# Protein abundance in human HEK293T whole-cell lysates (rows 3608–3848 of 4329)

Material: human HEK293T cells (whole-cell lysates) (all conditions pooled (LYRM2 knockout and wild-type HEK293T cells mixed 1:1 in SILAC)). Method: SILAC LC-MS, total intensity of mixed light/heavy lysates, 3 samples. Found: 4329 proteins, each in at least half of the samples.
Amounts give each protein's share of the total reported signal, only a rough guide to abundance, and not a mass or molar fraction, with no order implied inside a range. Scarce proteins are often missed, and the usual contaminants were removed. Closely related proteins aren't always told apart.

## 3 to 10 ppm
AAK1
ACAD11
ACP2
ACY1
AKAP9
ANAPC5
ANKS1A
ARFGEF1
ARID2
ARID3A
ARL2
ARMCX3
ASCC2
ASPSCR1
ATP2C1
B4GAT1
BAG4
BLOC1S1
BLOC1S5
BPGM
BRD7
C12orf57
CC2D1B
CCDC117
CCNK
CCNT2
CDC42BPA
CDCA5
CDK16/CDK17
CENPK
CFAP36
CHMP6
CLCC1
CLIP1
COG6
COG8
COQ8B
COX11
COX19
CPD
CRAT
CST3
CTSA
CTU2
DCAF16
DCAF8
DERA
DGCR8
DHRS4/DHRS4L1
DIPK2A
DMD
DNAAF10
DNAJB4
DNAJC19
DOCK3
DPCD
DTNB/DTNA
DYRK1A/DYRK1B
EHMT1
ELP6
EPHB4
ERCC3
ERCC4
ERGIC3
EXO1
EZH2
FCHO2
FHL2
FNTB
FSD1
FSTL1
FXR2
GEMIN8
GGPS1
GIT2
GPN1
GTF2H2C/GTF2H2
HAUS1
HERC2
HIF1AN
HPCA/HPCAL1/NCALD
ICMT
IFIH1
INF2
ISCA2
ITCH
ITGAV
KDM5C
KIF14
KIF1C
KIF20A
KIFC1
KIRREL1
KLF16
L2HGDH
LARP7
LIN28B
LRCH2
LRCH3
LRRC1
LSG1
MAGED4
MAP2K3
MAP3K7
MAP4K4
MAPK9
MBLAC2
MED19
MED21
MED8
MID1IP1
MIEF1
MLLT3
MMACHC
MORF4L1
MORF4L2
MOSPD2
MRPS10
MSMO1
MTARC2
MTMR6
MTPAP
NAGLU
NANP
NBAS
NCOR1
NEMF
NFKB1
NOPCHAP1
NSMCE4A
NT5C3B
NUDT2
OSGEP
OXLD1
PAK4
PARP2
PARVB
PAXIP1
PCGF6
PCID2
PDE4DIP
PDRG1
PEX5
PFKFB2
PHKA1
PINX1
PNKD
POLR1E
POM121
PPHLN1
PPIC
PPIP5K2
PPOX
PPP1R21
PPP2R5E
PRKCA
PRKD2
PSMG1
PTDSS1
PTK2
PXN
QSOX2
RABGAP1L
RABGEF1
RAD54L2
RBBP5
RBM6
RCHY1
RELCH
RETREG3
REXO4
RFK
RFT1
RINT1
RNF14
RNF17
RNF213
RP9
RPS6KB2
RPUSD3
RRAGC/RRAGD
RSBN1L
SBNO1
SETD1A
SLC12A2
SLC30A7
SLC9A6
SMG1
SNX15
SRGAP2/SRGAP2B/SRGAP2C
SRPK2
STAM2
STK10
STX10
STX18
STX6
TADA3
TAF4
TAF6L
TARBP1
TBC1D23
TCF20
TDP2
TFB2M
TIMP1
TLK2/TLK1
TMEM201
TMF1
TMT1B
TMTC3
TMX4
TRAF7
TRAPPC4
TRIM2
TRIO
TRUB1
TSC22D2/TSC22D1
TUBB2A
TUBGCP3
TWSG1
TXNL4A
UACA
UBAP1
UBP1
USF2
USP13
USP28
VHL
VPS26C
WASF1
WDFY1
WDR55
WLS
ZCCHC3
ZFAND5
ZFPL1
ZKSCAN8
ZMYM4
ZNF280C
ZNF679/ZNF735/ZNF506/…
ZNHIT6